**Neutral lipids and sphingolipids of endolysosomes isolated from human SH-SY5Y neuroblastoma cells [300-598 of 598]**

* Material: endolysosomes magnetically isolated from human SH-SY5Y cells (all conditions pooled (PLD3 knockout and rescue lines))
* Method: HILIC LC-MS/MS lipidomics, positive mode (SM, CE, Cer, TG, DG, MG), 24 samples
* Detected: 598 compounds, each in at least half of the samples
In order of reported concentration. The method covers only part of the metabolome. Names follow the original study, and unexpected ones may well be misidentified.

rank	metabolite
300	TG 16:1_40:4
301	TG 20:3_38:4
302	TG 22:6_40:5
303	TG 20:4_36:3
304	Cer 18:0;O2/22:5
305	SM 18:1;O2/18:2
306	TG 22:6_36:0
307	TG 18:0_32:2
308	TG 18:3_36:1
309	TG 20:4_32:2
310	TG 22:6_36:4
311	TG 20:4_40:6
312	TG 18:1_38:8
313	TG 18:2_38:5
314	TG 18:1_34:4
315	HexCer 18:1;O2/20:1
316	TG 20:3_40:6
317	TG 22:6_40:7
318	TG 22:5_32:0
319	TG 18:1_36:6
320	TG 22:5_36:3
321	TG 18:0_38:2
322	TG 20:4_38:3
323	TG 20:3_36:3
324	TG 16:0_38:7
325	TG 20:5_36:2
326	TG 16:0_34:4
327	TG 20:2_36:3
328	TG 16:0_40:3
329	TG 22:4_32:0
330	TG 18:1_40:2
331	TG 20:5_36:1
332	TG 18:0_34:3
333	TG 18:3_40:6
334	TG 18:2_38:4
335	Cer 18:0;O2/22:1
336	TG 18:2_36:3
337	TG 16:1_36:5
338	HexCer 18:1;O2/16:1
339	TG 18:1_40:9
340	TG 22:5_38:3
341	TG 16:1_40:7
342	SM 18:1;O2/22:6
343	TG 18:1_42:9
344	TG 18:2_40:7
345	TG 20:5_38:4
346	TG 18:0_38:7
347	Cer 18:0;O2/22:3
348	TG 20:5_34:2
349	TG 16:0_42:7
350	TG 18:1_36:0
351	TG 18:2_38:6
352	TG 18:2_40:5
353	SM 18:1;O2/16:2
354	TG 22:6_40:4
355	Cer 18:0;O2/18:2
356	TG 22:4_34:0
357	TG 20:3_40:4
358	TG 20:4_38:6
359	TG 20:3_34:3
360	TG 22:5_32:2
361	TG 20:3_38:6
362	TG 20:3_38:5
363	TG 20:4_40:5
364	TG 18:2_40:4
365	HexCer 18:1;O2/22:4
366	TG 16:0_40:8
367	TG 18:2_34:3
368	TG 18:1_42:7
369	HexCer 18:1;O2/20:3
370	TG 18:3_32:1
371	TG 16:1_38:7
372	TG 20:3_38:2
373	TG 20:3_40:7
374	TG 18:3_38:5
375	TG 20:4_34:3
376	TG 20:5_32:1
377	TG 20:4_38:5
378	TG 22:5_38:5
379	SM 18:1;O2/18:3
380	TG 16:0_36:0
381	TG 18:0_36:5
382	TG 18:1_42:5
383	TG 20:2_38:3
384	TG 22:4_38:3
385	TG 20:4_36:0
386	TG 18:1_40:8
387	TG 20:5_40:6
388	TG 18:2_38:2
389	TG 20:2_32:2
390	TG 22:2_34:1
391	TG 20:3_40:5
392	TG 16:1_38:8
393	TG 22:5_38:4
394	TG 20:4_38:2
395	TG 18:3_40:5
396	TG 18:3_38:3
397	TG 18:0_36:6
398	TG 18:1_42:6
399	TG 22:5_40:6
400	Cer 18:0;O2/22:4
401	TG 22:4_38:4
402	TG 22:6_36:5
403	TG 16:1_40:3
404	TG 16:0_42:8
405	Cer 18:0;O2/18:3
406	TG 16:1_42:7
407	TG 18:1_42:8
408	TG 22:5_38:2
409	TG 16:0_40:9
410	TG 18:2_36:5
411	TG 22:2_42:6
412	TG 18:0_42:7
413	TG 16:1_40:10
414	TG 20:3_36:0
415	TG 22:2_40:5
416	TG 22:6_38:7
417	TG 22:4_36:3
418	TG 22:6_40:3
419	TG 22:2_36:1
420	TG 22:2_34:2
421	TG 18:3_32:0
422	TG 16:0_40:10
423	TG 18:1_44:9
424	TG 22:4_40:5
425	TG 16:0_44:8
426	TG 22:5_36:0
427	TG 20:5_36:3
428	TG 20:3_36:4
429	TG 22:4_38:6
430	TG 18:3_40:4
431	TG 18:0_40:3
432	TG 20:5_36:4
433	TG 20:5_40:5
434	TG 18:2_36:4
435	TG 22:6_34:4
436	TG 16:0_42:4
437	TG 18:3_36:3
438	TG 22:6_38:8
439	TG 22:2_36:2
440	TG 20:2_36:4
441	TG 18:1_44:10
442	TG 18:3_36:5
443	TG 16:1_36:0
444	TG 22:4_40:6
445	TG 18:1_44:12
446	SM 18:1;O2/20:2
447	TG 18:3_38:2
448	TG 22:4_34:3
449	TG 16:1_42:10
450	TG 20:3_36:5
451	TG 20:2_34:3
452	TG 20:5_38:6
453	HexCer 18:1;O2/18:3
454	TG 20:2_38:5
455	Cer 18:0;O2/22:6
456	TG 20:2_40:5
457	TG 18:2_36:6
458	Cer 18:0;O2/16:2
459	TG 18:0_42:8
460	TG 22:4_38:5
461	TG 22:4_38:2
462	TG 22:5_40:7
463	TG 18:0_42:9
464	TG 18:2_36:0
465	TG 18:3_36:4
466	TG 22:4_40:4
467	TG 22:6_40:10
468	TG 18:3_36:0
469	TG 18:0_42:6
470	TG 20:3_40:3
471	TG 16:0_44:9
472	TG 18:3_40:10
473	TG 16:1_42:5
474	TG 16:0_40:2
475	TG 16:0_42:5
476	TG 20:2_38:2
477	TG 20:3_38:7
478	TG 18:0_38:8
479	TG 16:1_40:9
480	TG 16:1_40:2
481	TG 18:2_40:3
482	TG 20:5_38:5
483	TG 16:1_34:4
484	TG 18:3_44:12
485	TG 18:3_38:6
486	TG 18:3_40:7
487	TG 18:3_34:0
488	TG 20:5_38:3
489	TG 18:2_38:7
490	TG 22:2_40:7
491	TG 22:6_42:7
492	TG 22:6_36:6
493	TG 22:6_42:8
494	TG 20:4_38:8
495	TG 22:5_40:5
496	TG 20:2_38:6
497	TG 18:0_44:6
498	TG 20:5_32:2
499	TG 22:2_36:4
500	TG 18:0_44:12
501	TG 22:5_38:7
502	TG 18:3_34:3
503	TG 20:5_36:5
504	TG 22:2_32:1
505	TG 22:6_42:10
506	TG 22:2_38:5
507	TG 22:5_34:3
508	TG 18:2_34:4
509	TG 18:3_44:6
510	TG 16:0_44:6
511	TG 20:2_40:7
512	TG 20:2_38:7
513	TG 22:2_34:0
514	TG 22:2_36:6
515	TG 20:3_42:7
516	TG 20:2_36:5
517	TG 16:0_44:10
518	TG 18:0_40:10
519	TG 16:0_42:10
520	SM 18:1;O2/22:3
521	TG 18:0_44:10
522	TG 22:5_36:6
523	TG 18:3_42:4
524	TG 18:3_44:4
525	TG 44:12_22:5
526	TG 20:5_34:4
527	TG 20:2_40:6
528	TG 20:4_40:3
529	TG 22:2_36:3
530	TG 18:2_40:2
531	TG 22:2_38:3
532	SM 18:1;O2/20:5
533	TG 18:3_40:3
534	TG 22:4_40:10
535	TG 18:3_40:9
536	TG 18:2_42:8
537	TG 20:5_42:9
538	TG 20:3_36:6
539	TG 20:4_42:7
540	HexCer 18:1;O2/22:6
541	TG 22:4_42:9
542	TG 20:3_38:8
543	TG 18:3_44:8
544	TG 20:3_44:8
545	TG 18:2_44:10
546	TG 22:4_36:6
547	TG 22:2_34:3
548	TG 18:0_42:11
549	TG 20:5_42:5
550	HexCer 18:1;O2/22:5
551	TG 20:3_44:4
552	TG 18:3_34:4
553	TG 22:2_36:0
554	TG 18:2_38:8
555	TG 22:2_38:8
556	Cer 18:0;O2/20:2
557	HexCer 18:1;O2/14:1
558	TG 20:4_44:7
559	TG 18:3_42:5
560	TG 22:4_40:3
561	TG 20:4_44:10
562	TG 22:4_40:8
563	TG 22:6_40:2
564	TG 20:2_40:10
565	TG 20:2_36:0
566	TG 20:4_44:6
567	TG 20:4_40:10
568	TG 20:3_42:9
569	TG 22:6_44:8
570	TG 22:6_44:6
571	TG 22:4_42:4
572	TG 20:5_40:7
573	TG 20:3_40:2
574	TG 22:2_40:3
575	TG 18:0_40:2
576	TG 20:5_40:8
577	TG 16:1_44:4
578	TG 44:4_22:5
579	TG 22:5_40:2
580	TG 44:4_22:4
581	TG 18:2_44:6
582	TG 20:4_42:10
583	TG 20:2_42:7
584	TG 20:2_44:8
585	TG 20:5_40:3
586	TG 20:5_40:9
587	TG 20:4_44:9
588	TG 20:3_44:10
589	TG 18:2_42:7
590	TG 22:2_38:2
591	TG 18:2_44:7
592	TG 20:2_42:5
593	TG 20:3_42:11
594	TG 20:5_42:11
595	TG 18:2_42:5
596	TG 22:5_42:11
597	TG 22:4_40:2
598	HexCer 18:1;O2/20:5